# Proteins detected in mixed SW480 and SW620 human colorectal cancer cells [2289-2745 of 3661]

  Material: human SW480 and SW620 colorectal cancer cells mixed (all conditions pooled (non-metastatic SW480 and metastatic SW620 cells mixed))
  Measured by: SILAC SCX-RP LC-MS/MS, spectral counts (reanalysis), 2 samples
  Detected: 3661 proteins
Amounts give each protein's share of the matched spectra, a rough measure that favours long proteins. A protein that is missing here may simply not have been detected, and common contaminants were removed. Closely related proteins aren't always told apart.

E3 ubiquitin-protein ligase TRIM33 (TRIM33): 87 ppm; Crk-like protein (CRKL): 87 ppm; Ketosamine-3-kinase (FN3KRP): 87 ppm; Inorganic pyrophosphatase 2, mitochondrial (PPA2): 87 ppm; E3 ubiquitin-protein ligase Itchy homolog (ITCH): 87 ppm; Ribose-5-phosphate isomerase (RPIA): 87 ppm; E3 ubiquitin-protein ligase RBBP6 (RBBP6): 87 ppm; Pseudouridylate synthase TRUB1 (TRUB1): 87 ppm; Adenosine deaminase (ADA): 87 ppm; Probable RNA-binding protein 19 (RBM19): 87 ppm; Thiol S-methyltransferase TMT1B (TMT1B): 87 ppm; Acetoacetyl-CoA synthetase (AACS): 87 ppm; NADH dehydrogenase [ubiquinone] 1 beta subcomplex subunit 4 (NDUFB4): 87 ppm.
tRNA N6-adenosine threonylcarbamoyltransferase (OSGEP): 87 ppm; Ran-binding protein 3 (RANBP3): 87 ppm; Amyloid-beta precursor protein (APP): 87 ppm; ATP-binding cassette sub-family D member 1 (ABCD1): 87 ppm; Serine/threonine-protein kinase 26 (STK26): 87 ppm; Formin-binding protein 1-like (FNBP1L): 87 ppm; RNA-binding protein RO60 (RO60): 87 ppm; Glomulin (GLMN): 87 ppm; DNA-directed RNA polymerase III subunit RPC1 (POLR3A): 87 ppm; WD repeat and FYVE domain-containing protein 1 (WDFY1): 87 ppm; BRISC complex subunit Abraxas 2 (ABRAXAS2): 85 ppm; Metal transporter CNNM3 (CNNM3): 85 ppm; Peptidyl-prolyl cis-trans isomerase FKBP8 (FKBP8): 85 ppm.
Hydroxymethylglutaryl-CoA lyase, mitochondrial (HMGCL): 85 ppm; Gamma-tubulin complex component 2 (TUBGCP2): 85 ppm; Cyclic AMP-dependent transcription factor ATF-1 (ATF1): 85 ppm; Ras-related protein Rap-2b (RAP2B): 85 ppm; Prolyl 4-hydroxylase subunit alpha-1 (P4HA1): 85 ppm; Nuclear envelope pore membrane protein POM 121C (POM121C): 85 ppm; Mitochondrial import inner membrane translocase subunit Tim8 A (TIMM8A): 85 ppm; Pumilio homolog 1 (PUM1): 85 ppm; Nuclear cap-binding protein subunit 3 (NCBP3): 85 ppm; Echinoderm microtubule-associated protein-like 3 (EML3): 85 ppm; Mini-chromosome maintenance complex-binding protein (MCMBP): 85 ppm; Sedoheptulokinase (SHPK): 85 ppm; Ribonuclease H2 subunit B (RNASEH2B): 85 ppm.
Regulator of MON1-CCZ1 complex (RMC1): 85 ppm; GMP reductase 2 (GMPR2): 85 ppm; NudC domain-containing protein 1 (NUDCD1): 85 ppm; PCI domain-containing protein 2 (PCID2): 85 ppm; tRNA (adenine(58)-N(1))-methyltransferase catalytic subunit TRMT61A (TRMT61A): 85 ppm; Actin-binding protein WASF2 (WASF2): 85 ppm; Dehydrogenase/reductase SDR family member 7 (DHRS7): 85 ppm; Nucleolar protein 3 (NOL3): 85 ppm; Alpha-adducin (ADD1): 85 ppm; Chromodomain-helicase-DNA-binding protein 2 (CHD2): 85 ppm; Coiled-coil domain-containing protein 25 (CCDC25): 85 ppm; DCN1-like protein 5 (DCUN1D5): 85 ppm; MICOS complex subunit MIC27 (APOOL): 85 ppm.
Lysosomal Pro-X carboxypeptidase (PRCP): 85 ppm; DNA repair protein XRCC1 (XRCC1): 85 ppm; PDZ domain-containing protein GIPC1 (GIPC1): 85 ppm; Small nuclear ribonucleoprotein E (SNRPE): 85 ppm; Pre-mRNA cleavage complex 2 protein Pcf11 (PCF11): 85 ppm; Thrombospondin-1 (THBS1): 85 ppm; Rab proteins geranylgeranyltransferase component A 1 (CHM): 85 ppm; Ubiquitin-protein ligase E3A (UBE3A): 85 ppm; Endoplasmic reticulum transmembrane helix translocase (ATP13A1): 85 ppm; Nuclear transport factor 2 (NUTF2): 85 ppm; Ubiquitin-conjugating enzyme E2 K (UBE2K): 85 ppm; Sodium-coupled neutral amino acid transporter 5 (SLC38A5): 85 ppm; Histone deacetylase 4 (HDAC4): 85 ppm.
Transmembrane protein 209 (TMEM209): 85 ppm; Paired amphipathic helix protein Sin3a (SIN3A): 85 ppm; Nucleolar complex protein 2 homolog (NOC2L): 85 ppm; Transmembrane protein 43 (TMEM43): 85 ppm; HEAT repeat-containing protein 5B (HEATR5B): 85 ppm; mRNA-decapping enzyme 1A (DCP1A): 85 ppm; ATP synthase F(0) complex subunit f, mitochondrial (ATP5MF): 85 ppm; Histone H2A type 2-B (H2AC21): 85 ppm; Rho-associated protein kinase 1 (ROCK1): 85 ppm; Geranylgeranyl transferase type-2 subunit beta (RABGGTB): 85 ppm; Protein S100-A13 (S100A13): 85 ppm; Cytochrome c oxidase subunit NDUFA4 (NDUFA4): 85 ppm; 45 kDa calcium-binding protein (SDF4): 85 ppm.
Polyadenylate-binding protein-interacting protein 1 (PAIP1): 85 ppm; RNA-binding protein 3 (RBM3): 84 ppm; Pre-mRNA-splicing factor ISY1 homolog (ISY1): 84 ppm; E3 ubiquitin-protein ligase RNF113A (RNF113A): 84 ppm; PRA1 family protein 3 (ARL6IP5): 84 ppm; Volume-regulated anion channel subunit LRRC8A (LRRC8A): 84 ppm; Ubiquitin-like modifier-activating enzyme ATG7 (ATG7): 84 ppm; NFU1 iron-sulfur cluster scaffold homolog, mitochondrial (NFU1): 84 ppm; Ubiquitin carboxyl-terminal hydrolase isozyme L5 (UCHL5): 84 ppm; G-protein coupled receptor family C group 5 member C (GPRC5C): 84 ppm; Mitochondrial import inner membrane translocase subunit Tim23B (TIMM23B): 84 ppm; NEDD4 family-interacting protein 2 (NDFIP2): 84 ppm; Elongator complex protein 4 (ELP4): 84 ppm.
Flavin reductase (NADPH) (BLVRB): 84 ppm; DDRGK domain-containing protein 1 (DDRGK1): 84 ppm; Trafficking protein particle complex subunit 3 (TRAPPC3): 84 ppm; Mitochondrial fission 1 protein (FIS1): 84 ppm; Leydig cell tumor 10 kDa protein homolog (C19orf53): 84 ppm; Armadillo repeat-containing protein 1 (ARMC1): 84 ppm; COP9 signalosome complex subunit 8 (COPS8): 84 ppm; EKC/KEOPS complex subunit TP53RK (TP53RK): 84 ppm; Protein phosphatase 1A (PPM1A): 84 ppm; WASH complex subunit 5 (WASHC5): 84 ppm; Eukaryotic translation initiation factor 4E (EIF4E): 84 ppm; DNA-directed RNA polymerase II subunit RPB4 (POLR2D): 84 ppm; Visinin-like protein 1 (VSNL1): 84 ppm.
E3 ubiquitin-protein ligase RNF213 (RNF213): 84 ppm; RNA polymerase II-associated factor 1 homolog (PAF1): 84 ppm; Large ribosomal subunit protein bL27m (MRPL27): 84 ppm; Kinesin-like protein KIF3B (KIF3B): 84 ppm; Small ribosomal subunit protein bS16m (MRPS16): 84 ppm; CCR4-NOT transcription complex subunit 10 (CNOT10): 84 ppm; EKC/KEOPS complex subunit LAGE3 (LAGE3): 84 ppm; Ubiquitin carboxyl-terminal hydrolase 4 (USP4): 84 ppm; Bromodomain-containing protein 4 (BRD4): 84 ppm; Tubulin alpha-1A chain (TUBA1A): 84 ppm; CD59 glycoprotein (CD59): 84 ppm; Caspase-7 (CASP7): 84 ppm; NADH dehydrogenase [ubiquinone] 1 alpha subcomplex subunit 6 (NDUFA6): 84 ppm.
DDB1- and CUL4-associated factor 13 (DCAF13): 84 ppm; Armadillo repeat-containing X-linked protein 3 (ARMCX3): 84 ppm; Protein SAAL1 (SAAL1): 84 ppm; Protein FAM83H (FAM83H): 84 ppm; EARP and GARP complex-interacting protein 1 (EIPR1): 84 ppm; Propionyl-CoA carboxylase beta chain, mitochondrial (PCCB): 84 ppm; Epsin-1 (EPN1): 84 ppm; Aldehyde dehydrogenase family 16 member A1 (ALDH16A1): 84 ppm; Actin-histidine N-methyltransferase (SETD3): 84 ppm; Proteolipid protein 2 (PLP2): 84 ppm; Kinesin-like protein KIF2C (KIF2C): 84 ppm; Rab3 GTPase-activating protein non-catalytic subunit (RAB3GAP2): 84 ppm; Retinoblastoma-binding protein 5 (RBBP5): 84 ppm.
Ephrin type-B receptor 3 (EPHB3): 84 ppm; DNA primase small subunit (PRIM1): 84 ppm; Myosin phosphatase Rho-interacting protein (MPRIP): 84 ppm; Beta-galactosidase (GLB1): 84 ppm; LLGL scribble cell polarity complex component 2 (LLGL2): 84 ppm; DnaJ homolog subfamily C member 10 (DNAJC10): 84 ppm; Small ribosomal subunit protein mS26 (MRPS26): 84 ppm; Translocation protein SEC62 (SEC62): 83 ppm; COP9 signalosome complex subunit 7b (COPS7B): 83 ppm; Patatin-like phospholipase domain-containing protein 6 (PNPLA6): 83 ppm; Zinc finger MYM-type protein 2 (ZMYM2): 83 ppm; Beta-2-microglobulin (B2M): 83 ppm; NudC domain-containing protein 2 (NUDCD2): 83 ppm.
Isobutyryl-CoA dehydrogenase, mitochondrial (ACAD8): 83 ppm; RNA-binding protein 42 (RBM42): 83 ppm; Tetratricopeptide repeat protein 27 (TTC27): 83 ppm; Ashwin (C2orf49): 83 ppm; Cofilin-2 (CFL2): 83 ppm; Peptidyl-prolyl cis-trans isomerase-like 3 (PPIL3): 83 ppm; Fibronectin (FN1): 83 ppm; Afadin (AFDN): 83 ppm; Methionine synthase reductase (MTRR): 83 ppm; Ragulator complex protein LAMTOR5 (LAMTOR5): 83 ppm; DNA-directed RNA polymerases I, II, and III subunit RPABC1 (POLR2E): 83 ppm; Alanine--tRNA ligase, mitochondrial (AARS2): 83 ppm; E3 ubiquitin-protein ligase TRIM56 (TRIM56): 83 ppm.
Pre-mRNA-splicing factor CWC22 homolog (CWC22): 83 ppm; Leucine-rich repeat and calponin homology domain-containing protein 1 (LRCH1): 83 ppm; Autophagy-related protein 9A (ATG9A): 83 ppm; Glutaredoxin-1 (GLRX): 82 ppm; Nuclear factor NF-kappa-B p100 subunit (NFKB2): 82 ppm; PDZ and LIM domain protein 1 (PDLIM1): 82 ppm; Transforming acidic coiled-coil-containing protein 1 (TACC1): 82 ppm; Mitochondrial import inner membrane translocase subunit TIM16 (PAM16): 82 ppm; SLIT-ROBO Rho GTPase-activating protein 2 (SRGAP2): 82 ppm; G2/mitotic-specific cyclin-B1 (CCNB1): 82 ppm; Exosome complex component RRP45 (EXOSC9): 82 ppm; ATP synthase F(0) complex subunit k, mitochondrial (ATP5MK): 82 ppm; Kinesin-like protein KIF15 (KIF15): 81 ppm, detected in 1 of 2.
Thyroid receptor-interacting protein 6 (TRIP6): 81 ppm, detected in 1 of 2; Kinesin-like protein KIF23 (KIF23): 81 ppm, detected in 1 of 2; NEDD8-activating enzyme E1 regulatory subunit (NAE1): 81 ppm, detected in 1 of 2; Glutamate--cysteine ligase regulatory subunit (GCLM): 81 ppm, detected in 1 of 2; Thioredoxin-related transmembrane protein 2 (TMX2): 76 ppm, detected in 1 of 2; Adapter SH3BGRL (SH3BGRL): 76 ppm, detected in 1 of 2; Presequence protease, mitochondrial (PITRM1): 76 ppm, detected in 1 of 2; Serine/threonine-protein kinase PAK 1 (PAK1): 76 ppm, detected in 1 of 2; Protein S100-P (S100P): 76 ppm, detected in 1 of 2; SWI/SNF-related matrix-associated actin-dependent regulator of chromatin subfamily D member 2 (SMARCD2): 76 ppm, detected in 1 of 2; Trans-Golgi network integral membrane protein 2 (TGOLN2): 76 ppm, detected in 1 of 2; Rho GTPase-activating protein 18 (ARHGAP18): 76 ppm, detected in 1 of 2; Metastasis-associated in colon cancer protein 1 (MACC1): 76 ppm, detected in 1 of 2.
Beta-adrenergic receptor kinase 1 (GRK2): 75 ppm; Anaphase-promoting complex subunit 1 (ANAPC1): 75 ppm; Microtubule cross-linking factor 1 (MTCL1): 75 ppm; Splicing regulator SDE2 (SDE2): 75 ppm; NADH dehydrogenase [ubiquinone] 1 alpha subcomplex subunit 2 (NDUFA2): 75 ppm; Septin-6 (SEPTIN6): 75 ppm; Lanosterol 14-alpha demethylase (CYP51A1): 75 ppm; Inactive tyrosine-protein kinase 7 (PTK7): 75 ppm; Probable U3 small nucleolar RNA-associated protein 11 (UTP11): 75 ppm; Golgi SNAP receptor complex member 1 (GOSR1): 75 ppm; Tribbles homolog 3 (TRIB3): 75 ppm; Protein strawberry notch homolog 1 (SBNO1): 75 ppm; Huntingtin-interacting protein 1-related protein (HIP1R): 75 ppm.
Exocyst complex component 5 (EXOC5): 75 ppm; Tropomyosin alpha-1 chain (TPM1): 75 ppm; Cytochrome c oxidase subunit 6A1, mitochondrial (COX6A1): 75 ppm; 1-phosphatidylinositol 4,5-bisphosphate phosphodiesterase gamma-1 (PLCG1): 75 ppm; Sortilin-related receptor (SORL1): 75 ppm; Cell death regulator Aven (AVEN): 75 ppm; E3 ubiquitin-protein ligase ZNF598 (ZNF598): 75 ppm; Carboxypeptidase D (CPD): 75 ppm; Golgi resident protein GCP60 (ACBD3): 75 ppm; Integrator complex subunit 4 (INTS4): 75 ppm; N-acetylglucosamine-6-phosphate deacetylase (AMDHD2): 74 ppm; Transcription initiation factor IIE subunit beta (GTF2E2): 74 ppm; Calcium-binding protein 39-like (CAB39L): 74 ppm.
Coiled-coil and C2 domain-containing protein 1A (CC2D1A): 74 ppm; Cytokine-like nuclear factor N-PAC (GLYR1): 74 ppm; Disco-interacting protein 2 homolog B (DIP2B): 74 ppm; Zinc finger C3HC-type protein 1 (ZC3HC1): 74 ppm; 7-dehydrocholesterol reductase (DHCR7): 74 ppm; THO complex subunit 7 (THOC7): 74 ppm; Peptidyl-prolyl cis-trans isomerase FKBP9 (FKBP9): 74 ppm; Phosphatidylinositol-3-phosphate phosphatase MTMR1 (MTMR1): 74 ppm; Mitochondrial genome maintenance exonuclease 1 (MGME1): 74 ppm; Helicase MOV-10 (MOV10): 74 ppm; Arf-GAP domain and FG repeat-containing protein 1 (AGFG1): 74 ppm; Ubiquinone biosynthesis protein COQ9, mitochondrial (COQ9): 74 ppm; Protein CMSS1 (CMSS1): 74 ppm.
Protein ZNRD2 (ZNRD2): 74 ppm; Tripeptidyl-peptidase 1 (TPP1): 74 ppm; Disks large homolog 3 (DLG3): 74 ppm; M-phase phosphoprotein 6 (MPHOSPH6): 74 ppm; Multiple myeloma tumor-associated protein 2 (MMTAG2): 74 ppm; PSME3-interacting protein (PSME3IP1): 74 ppm; RNA-binding protein 47 (RBM47): 74 ppm; HCLS1-associated protein X-1 (HAX1): 74 ppm; GTP-binding protein 10 (GTPBP10): 74 ppm; Neurochondrin (NCDN): 74 ppm; Tyrosine-protein phosphatase non-receptor type 2 (PTPN2): 74 ppm; Peptidyl-prolyl cis-trans isomerase H (PPIH): 74 ppm; E3 ubiquitin-protein ligase UHRF1 (UHRF1): 74 ppm.
BH3-interacting domain death agonist (BID): 74 ppm; Exocyst complex component 2 (EXOC2): 74 ppm; TGF-beta-activated kinase 1 and MAP3K7-binding protein 1 (TAB1): 74 ppm; ADP-ribosylation factor-like protein 2 (ARL2): 74 ppm; Polynucleotide 5'-hydroxyl-kinase NOL9 (NOL9): 74 ppm; BAG family molecular chaperone regulator 3 (BAG3): 74 ppm; Pyrroline-5-carboxylate reductase 3 (PYCR3): 74 ppm; Golgi to ER traffic protein 4 homolog (GET4): 74 ppm; Dimethyladenosine transferase 1, mitochondrial (TFB1M): 74 ppm; BRI3-binding protein (BRI3BP): 74 ppm; Secretory carrier-associated membrane protein 1 (SCAMP1): 74 ppm; NBAS subunit of NRZ tethering complex (NBAS): 73 ppm; Ganglioside-induced differentiation-associated protein 1 (GDAP1): 73 ppm.
Eukaryotic translation initiation factor 2D (EIF2D): 73 ppm; Probable cysteine--tRNA ligase, mitochondrial (CARS2): 73 ppm; Protein FAM118B (FAM118B): 73 ppm; Nuclear ubiquitous casein and cyclin-dependent kinase substrate 1 (NUCKS1): 73 ppm; Splicing factor 3B subunit 4 (SF3B4): 73 ppm; YTH domain-containing protein 1 (YTHDC1): 73 ppm; Ras-related protein Rab-22A (RAB22A): 73 ppm; Isocitrate dehydrogenase [NAD] subunit gamma, mitochondrial (IDH3G): 73 ppm; Dolichyl-diphosphooligosaccharide--protein glycosyltransferase subunit MAGT1 (MAGT1): 73 ppm; E3 ubiquitin-protein ligase RING1 (RING1): 73 ppm; ER membrane protein complex subunit 2 (EMC2): 73 ppm; Phosphoribosyl pyrophosphate synthase-associated protein 1 (PRPSAP1): 73 ppm; NADH dehydrogenase [ubiquinone] 1 alpha subcomplex subunit 13 (NDUFA13): 73 ppm.
Epidermal growth factor receptor substrate 15-like 1 (EPS15L1): 73 ppm; NADH dehydrogenase [ubiquinone] 1 beta subcomplex subunit 8, mitochondrial (NDUFB8): 73 ppm; Transcription factor Sp1 (SP1): 73 ppm; AP-1 complex subunit beta-1 (AP1B1): 73 ppm; 7SK snRNA methylphosphate capping enzyme (MEPCE): 73 ppm; Isochorismatase domain-containing protein 1 (ISOC1): 73 ppm; E3 ubiquitin-protein ligase ARIH2 (ARIH2): 73 ppm; Zinc finger protein 706 (ZNF706): 73 ppm; Intraflagellar transport protein 25 homolog (IFT25): 73 ppm; Serine incorporator 1 (SERINC1): 73 ppm; E3 ubiquitin-protein ligase RNF149 (RNF149): 73 ppm; Intracellular hyaluronan-binding protein 4 (HABP4): 73 ppm; Tubulin-specific chaperone E (TBCE): 73 ppm.
RNA binding motif protein, X-linked-like-1 (RBMXL1): 73 ppm; SURP and G-patch domain-containing protein 1 (SUGP1): 73 ppm; 3-hydroxyisobutyryl-CoA hydrolase, mitochondrial (HIBCH): 73 ppm; SWI/SNF-related matrix-associated actin-dependent regulator of chromatin subfamily A member 2 (SMARCA2): 73 ppm; Rho GTPase-activating protein 35 (ARHGAP35): 73 ppm; Epithelial splicing regulatory protein 1 (ESRP1): 73 ppm; Rho guanine nucleotide exchange factor 7 (ARHGEF7): 73 ppm; Formin-like protein 1 (FMNL1): 73 ppm; Pre-mRNA-splicing factor SPF27 (BCAS2): 73 ppm; Cyclin-T1 (CCNT1): 73 ppm; Glycerol-3-phosphate phosphatase (PGP): 73 ppm; Ensconsin (MAP7): 73 ppm; U6 snRNA-associated Sm-like protein LSm6 (LSM6): 73 ppm.
Large ribosomal subunit protein bL12m (MRPL12): 73 ppm; Nibrin (NBN): 73 ppm; Leucine-rich repeat-containing protein 20 (LRRC20): 73 ppm; Chromatin target of PRMT1 protein (CHTOP): 73 ppm; Stromal membrane-associated protein 2 (SMAP2): 73 ppm; Splicing factor Cactin (CACTIN): 73 ppm; Transcription elongation factor A protein-like 4 (TCEAL4): 73 ppm; SHC-transforming protein 1 (SHC1): 73 ppm; Poly(A) RNA polymerase, mitochondrial (MTPAP): 73 ppm; U6 snRNA-associated Sm-like protein LSm7 (LSM7): 73 ppm; Survival motor neuron protein (SMN1): 73 ppm; Armadillo repeat-containing protein 6 (ARMC6): 73 ppm; G protein-coupled receptor kinase 6 (GRK6): 72 ppm.
Septin-8 (SEPTIN8): 72 ppm; Ephrin type-A receptor 4 (EPHA4): 72 ppm; Protein DDI1 homolog 2 (DDI2): 72 ppm; Ubiquitin carboxyl-terminal hydrolase 8 (USP8): 72 ppm; Gamma-aminobutyric acid receptor-associated protein-like 1 (GABARAPL1): 72 ppm; WD repeat-containing protein 91 (WDR91): 72 ppm; Transmembrane protein 245 (TMEM245): 72 ppm; Vesicle transport through interaction with t-SNAREs homolog 1B (VTI1B): 72 ppm; Cytosolic iron-sulfur assembly component 2B (CIAO2B): 72 ppm; Cyclin-dependent kinase 12 (CDK12): 72 ppm; Cleavage and polyadenylation specificity factor subunit 2 (CPSF2): 72 ppm; Rab-like protein 3 (RABL3): 72 ppm; Nucleoredoxin (NXN): 72 ppm.
Mitochondrial import inner membrane translocase subunit Tim10 (TIMM10): 72 ppm; Protein MAK16 homolog (MAK16): 72 ppm; Dynein light chain roadblock-type 1 (DYNLRB1): 72 ppm; F-box only protein 2 (FBXO2): 72 ppm; Adenylate kinase isoenzyme 6 (AK6): 72 ppm; Cap-specific mRNA (nucleoside-2'-O-)-methyltransferase 1 (CMTR1): 72 ppm; Protein PRRC1 (PRRC1): 72 ppm; Succinate-semialdehyde dehydrogenase, mitochondrial (ALDH5A1): 72 ppm; Vesicle transport through interaction with t-SNAREs homolog 1A (VTI1A): 72 ppm; Inner centromere protein (INCENP): 72 ppm; Zinc finger protein 687 (ZNF687): 72 ppm; Protein LSM12 (LSM12): 72 ppm; Lysocardiolipin acyltransferase 1 (LCLAT1): 72 ppm.
Phospholipid-transporting ATPase IG (ATP11C): 72 ppm; CDK-activating kinase assembly factor MAT1 (MNAT1): 72 ppm; RAC-alpha serine/threonine-protein kinase (AKT1): 72 ppm; Integrin-linked kinase-associated serine/threonine phosphatase 2C (ILKAP): 72 ppm; 4'-phosphopantetheine phosphatase (PANK4): 72 ppm; Mucosa-associated lymphoid tissue lymphoma translocation protein 1 (MALT1): 72 ppm; Low-density lipoprotein receptor (LDLR): 72 ppm; Zinc finger Ran-binding domain-containing protein 2 (ZRANB2): 72 ppm; E3 ubiquitin-protein ligase HERC2 (HERC2): 72 ppm; Syntaxin-7 (STX7): 72 ppm; Zinc finger protein 428 (ZNF428): 72 ppm; Rac GTPase-activating protein 1 (RACGAP1): 72 ppm; DNA-directed RNA polymerase II subunit RPB3 (POLR2C): 72 ppm.
Caspase-3 (CASP3): 72 ppm; Rap guanine nucleotide exchange factor 6 (RAPGEF6): 72 ppm; Iron-sulfur clusters transporter ABCB7, mitochondrial (ABCB7): 72 ppm; Alpha-galactosidase A (GLA): 72 ppm; PDZ and LIM domain protein 4 (PDLIM4): 72 ppm; U8 snoRNA-decapping enzyme (NUDT16): 72 ppm; Mitochondrial import receptor subunit TOM22 homolog (TOMM22): 72 ppm; Bifunctional polynucleotide phosphatase/kinase (PNKP): 72 ppm; Translation initiation factor eIF2B subunit epsilon (EIF2B5): 72 ppm; Exosome complex component MTR3 (EXOSC6): 72 ppm; Queuine tRNA-ribosyltransferase catalytic subunit 1 (QTRT1): 72 ppm; Asparaginyl-tRNA synthetase (NARS2): 70 ppm; Glycogenin-1 (GYG1): 70 ppm.
Ephrin-B1 (EFNB1): 70 ppm; Golgin subfamily A member 2 (GOLGA2): 70 ppm; Golgin subfamily A member 5 (GOLGA5): 70 ppm; 2-oxoisovalerate dehydrogenase subunit alpha, mitochondrial (BCKDHA): 70 ppm; Retinol dehydrogenase 14 (RDH14): 70 ppm; CAP-Gly domain-containing linker protein 1 (CLIP1): 70 ppm; Immortalization up-regulated protein (IMUP): 70 ppm; GTPase NRas (NRAS): 70 ppm; 1-phosphatidylinositol 4,5-bisphosphate phosphodiesterase beta-3 (PLCB3): 70 ppm; YTH domain-containing family protein 3 (YTHDF3): 70 ppm; Delta-1-pyrroline-5-carboxylate dehydrogenase, mitochondrial (ALDH4A1): 70 ppm; Leucine carboxyl methyltransferase 1 (LCMT1): 70 ppm; Basal cell adhesion molecule (BCAM): 70 ppm.
E3 ubiquitin-protein ligase TRIM4 (TRIM4): 70 ppm; Methyl-CpG-binding domain protein 3 (MBD3): 70 ppm; Dual specificity mitogen-activated protein kinase kinase 3 (MAP2K3): 70 ppm; Echinoderm microtubule-associated protein-like 2 (EML2): 69 ppm, detected in 1 of 2; LIM and senescent cell antigen-like-containing domain protein 3 (LIMS3): 69 ppm, detected in 1 of 2; Cellular retinoic acid-binding protein 2 (CRABP2): 69 ppm, detected in 1 of 2; tRNA endonuclease ANKZF1 (ANKZF1): 69 ppm, detected in 1 of 2; MTOR-associated protein MEAK7 (MEAK7): 69 ppm, detected in 1 of 2; Serine/threonine-protein kinase N2 (PKN2): 69 ppm, detected in 1 of 2; Tubulin beta-2B chain (TUBB2B): 69 ppm, detected in 1 of 2; Protein-arginine deiminase type-1 (PADI1): 69 ppm, detected in 1 of 2; Pleckstrin homology-like domain family B member 2 (PHLDB2): 69 ppm, detected in 1 of 2; Ubiquitin carboxyl-terminal hydrolase 19 (USP19): 69 ppm, detected in 1 of 2.
SH2 domain-containing protein 4A (SH2D4A): 69 ppm, detected in 1 of 2; Protein S100-A2 (S100A2): 69 ppm, detected in 1 of 2; Adipogenesis regulatory factor (ADIRF): 69 ppm, detected in 1 of 2; Dedicator of cytokinesis protein 11 (DOCK11): 69 ppm, detected in 1 of 2; Tripartite motif-containing protein 2 (TRIM2): 69 ppm, detected in 1 of 2; Small ubiquitin-related modifier 1 (SUMO1): 64 ppm, detected in 1 of 2; Sorbin and SH3 domain-containing protein 2 (SORBS2): 64 ppm, detected in 1 of 2; Disintegrin and metalloproteinase domain-containing protein 10 (ADAM10): 64 ppm, detected in 1 of 2; Large ribosomal subunit protein mL64 (GADD45GIP1): 64 ppm, detected in 1 of 2; Integral membrane protein 2C (ITM2C): 64 ppm, detected in 1 of 2; Lysosomal acid lipase/cholesteryl ester hydrolase (LIPA): 64 ppm, detected in 1 of 2; Carnitine O-palmitoyltransferase 2, mitochondrial (CPT2): 64 ppm, detected in 1 of 2; Calcineurin B homologous protein 3 (TESC): 64 ppm, detected in 1 of 2.
Tyrosine-protein kinase Lyn (LYN): 64 ppm, detected in 1 of 2; KN motif and ankyrin repeat domain-containing protein 1 (KANK1): 64 ppm, detected in 1 of 2; Carboxymethylenebutenolidase homolog (CMBL): 64 ppm, detected in 1 of 2; Dynamin-1 (DNM1): 64 ppm, detected in 1 of 2; Histone PARylation factor 1 (HPF1): 64 ppm, detected in 1 of 2; Major vault protein (MVP): 64 ppm, detected in 1 of 2; Epidermal growth factor receptor kinase substrate 8-like protein 3 (EPS8L3): 64 ppm, detected in 1 of 2; Charged multivesicular body protein 7 (CHMP7): 64 ppm, detected in 1 of 2; Serine/threonine-protein kinase 38-like (STK38L): 64 ppm, detected in 1 of 2; Brefeldin A-inhibited guanine nucleotide-exchange protein 2 (ARFGEF2): 62 ppm; Tudor domain-containing protein 3 (TDRD3): 62 ppm; Mitochondrial 2-oxoglutarate/malate carrier protein (SLC25A11): 62 ppm; Centrin-2 (CETN2): 62 ppm.
60S ribosome subunit biogenesis protein NIP7 homolog (NIP7): 62 ppm; Pre-mRNA-splicing factor SLU7 (SLU7): 62 ppm; Isovaleryl-CoA dehydrogenase, mitochondrial (IVD): 62 ppm; Isochorismatase domain-containing protein 2 (ISOC2): 62 ppm; SWI/SNF-related matrix-associated actin-dependent regulator of chromatin subfamily A containing DEAD/H box 1 (SMARCAD1): 62 ppm; Estradiol 17-beta-dehydrogenase 11 (HSD17B11): 62 ppm; BAG family molecular chaperone regulator 1 (BAG1): 62 ppm; Synaptotagmin-1 (SYT1): 62 ppm; Histone-lysine N-methyltransferase NSD2 (NSD2): 62 ppm; Supervillin (SVIL): 62 ppm; Ribonucleoside-diphosphate reductase large subunit (RRM1): 62 ppm; Protein transport protein Sec24D (SEC24D): 62 ppm; Small ribosomal subunit protein mS34 (MRPS34): 62 ppm.
Transmembrane protein 163 (TMEM163): 62 ppm; Suppressor of SWI4 1 homolog (PPAN): 62 ppm; E3 ubiquitin-protein ligase UBR1 (UBR1): 62 ppm; Catechol O-methyltransferase domain-containing protein 1 (COMTD1): 62 ppm; Ragulator complex protein LAMTOR3 (LAMTOR3): 62 ppm; Caskin-2 (CASKIN2): 62 ppm; Guanine nucleotide exchange factor VAV2 (VAV2): 62 ppm; Chitinase domain-containing protein 1 (CHID1): 62 ppm; Transcription intermediary factor 1-alpha (TRIM24): 62 ppm; Hydroxymethylglutaryl-CoA synthase, cytoplasmic (HMGCS1): 62 ppm; Ethanolamine kinase 1 (ETNK1): 62 ppm; Stromal membrane-associated protein 1 (SMAP1): 62 ppm; Lipoamide acyltransferase component of branched-chain alpha-keto acid dehydrogenase complex, mitochondrial (DBT): 62 ppm.
Creatine kinase U-type, mitochondrial (CKMT1A): 62 ppm; Serine/threonine-protein phosphatase 2A 65 kDa regulatory subunit A beta isoform (PPP2R1B): 62 ppm; Fanconi anemia group I protein (FANCI): 62 ppm; RNA-binding protein PNO1 (PNO1): 62 ppm; FGFR1 oncogene partner 2 (FGFR1OP2): 62 ppm; ATP-dependent RNA helicase DHX33 (DHX33): 62 ppm; Target of Myb1 membrane trafficking protein (TOM1): 62 ppm; TATA-binding protein-associated factor 172 (BTAF1): 62 ppm; Serine/threonine-protein phosphatase CPPED1 (CPPED1): 62 ppm; Guanidino acid hydrolase, mitochondrial (AGMAT): 62 ppm; E3 ubiquitin-protein ligase RNF126 (RNF126): 62 ppm; Splicing factor, suppressor of white-apricot homolog (SFSWAP): 62 ppm; Probable helicase with zinc finger domain (HELZ): 62 ppm.
Ras-related protein Rab-4A (RAB4A): 62 ppm; Protein sprouty homolog 2 (SPRY2): 62 ppm; Vacuolar protein sorting-associated protein 18 homolog (VPS18): 62 ppm; Alpha-mannosidase 2 (MAN2A1): 62 ppm; H/ACA ribonucleoprotein complex subunit 3 (NOP10): 61 ppm; Cytochrome c oxidase assembly factor 7 (COA7): 61 ppm; N-acetylglucosamine-6-sulfatase (GNS): 61 ppm; RalBP1-associated Eps domain-containing protein 1 (REPS1): 61 ppm; RNA N(6)-adenosine-methyltransferase METTL16 (METTL16): 61 ppm; Ankyrin repeat domain-containing protein 54 (ANKRD54): 61 ppm; Lysosomal alpha-glucosidase (GAA): 61 ppm; Chromosome alignment-maintaining phosphoprotein 1 (CHAMP1): 61 ppm; Fibulin-1 (FBLN1): 61 ppm.
Proteasome assembly chaperone 4 (PSMG4): 61 ppm; RNA-binding protein 12B (RBM12B): 61 ppm.